Title: Plasma diacylglycerols in rats fed a fructose diet versus a normal diet

Rats were fed either a fructose-rich diet or a normal diet for three weeks, and plasma diacylglycerols were measured with a targeted LC-MS/MS panel. Fructose is metabolised mainly in the liver, where it bypasses a key regulatory step of glycolysis and feeds fatty acid and triglyceride synthesis.

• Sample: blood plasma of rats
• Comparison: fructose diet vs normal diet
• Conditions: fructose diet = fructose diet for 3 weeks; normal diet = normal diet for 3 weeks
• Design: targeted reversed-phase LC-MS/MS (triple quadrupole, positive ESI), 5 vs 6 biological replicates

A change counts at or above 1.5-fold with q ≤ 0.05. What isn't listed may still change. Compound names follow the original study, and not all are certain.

Of 7 compounds compared, 2 were higher and none lower in “fructose diet” than in “normal diet”.

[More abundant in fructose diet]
name	fold_change	replicates_agreeing
DG 18:1_18:1	2.6×	5/5
DG 16:0_18:1	1.8×	5/5

The two species with a clear rise, DG 18:1_18:1 and DG 16:0_18:1, both contain oleate. This fits the known ability of fructose to stimulate hepatic fat synthesis, whose main products are palmitate and oleate.